## BT_0886 – Putative cation efflux pump in Bacteroides thetaiotaomicron [Q8A9C9]

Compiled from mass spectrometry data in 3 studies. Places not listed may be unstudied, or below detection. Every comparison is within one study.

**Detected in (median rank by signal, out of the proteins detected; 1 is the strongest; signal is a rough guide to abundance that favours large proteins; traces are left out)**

* cultured cells; #1000 of 1900 (1 study)

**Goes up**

* BT1221 (G6PDH) deletion vs wild type — whole cells of Bacteroides thetaiotaomicron VPI-5482 — 20x (n=6)
* rokA (glucokinase) deletion vs wild type — whole cells of Bacteroides thetaiotaomicron VPI-5482 — 16x (n=5)
* rokA deletion in ppGpp0 background vs ppGpp0 alone — whole cells of Bacteroides thetaiotaomicron VPI-5482 — 8.1x (n=6)

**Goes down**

* bamH deletion vs wild type — total membrane fraction of Bacteroides thetaiotaomicron VPI-5482 cultured anaerobically in rich medium — 1.7x (n=3)
* ppGpp0 in rokA deletion vs rokA deletion alone — whole cells of Bacteroides thetaiotaomicron VPI-5482 — 1.7x (n=5)